# Mouse NSC-34 nuclear proteins captured by Malat1 fragment 11 versus a control RNA

Fragment 11 is one of 14 consecutive 500-nucleotide segments spanning the mouse nuclear long non-coding RNA Malat1, located toward its 3′ end. It was transcribed in vitro with a biotin-binding aptamer and immobilised on streptavidin beads. The beads were incubated with nuclear extract of NSC-34 motor-neuron-like cells. Bound proteins were compared with those on an unrelated control RNA by dimethyl labelling with a label swap.

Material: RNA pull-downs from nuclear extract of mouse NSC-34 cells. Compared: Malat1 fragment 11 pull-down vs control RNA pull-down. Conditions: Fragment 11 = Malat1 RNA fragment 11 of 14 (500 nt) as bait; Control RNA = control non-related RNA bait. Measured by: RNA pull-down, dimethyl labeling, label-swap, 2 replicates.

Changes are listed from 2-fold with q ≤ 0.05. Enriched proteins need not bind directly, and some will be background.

Of 866 proteins tested, 7 were enriched.

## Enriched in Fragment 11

| Symbol | Description | Fold | Same direction in | q |
| --- | --- | --- | --- | --- |
| Adarb1 | Double-stranded RNA-specific editase 1 | 4.1× | 2/2 | 0.0009 |
| Srsf6 | Serine/arginine-rich splicing factor 6 | 2.9× | 2/2 | 0.002 |
| Adar | Double-stranded RNA-specific adenosine deaminase | 2.8× | 2/2 | 0.002 |
| Klhdc4 | Kelch domain-containing protein 4 | 2.7× | 2/2 | 0.007 |
| Ubtf | Nucleolar transcription factor 1 | 2.6× | 2/2 | 0.01 |
| Hnrnpr | Heterogeneous nuclear ribonucleoprotein Q | 2.3× | 2/2 | 0.04 |
| Syncrip | Heterogeneous nuclear ribonucleoprotein Q | 2.1× | 2/2 | 0.02 |

The editing enzymes ADAR2 (Adarb1) and ADAR1 (Adar) are among the most enriched proteins. They are joined by the splicing factor Srsf6 and the related hnRNPs Hnrnpr and Syncrip. This is binding in extract, so it indicates capacity to bind rather than occupancy in cells.